## CNTN2 Contactin-3, Sus scrofa

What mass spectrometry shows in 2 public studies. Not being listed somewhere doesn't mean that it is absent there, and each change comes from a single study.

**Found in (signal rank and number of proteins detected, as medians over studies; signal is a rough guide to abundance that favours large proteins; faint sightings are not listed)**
• cerebrospinal fluid [no. 110 of 740 (1 study)]
• cerebral cortex [no. 960 of 4600 (1 study)]
• caudate nucleus [no. 1300 of 5100 (1 study)]
• pituitary gland [no. 3500 of 6400 (1 study)]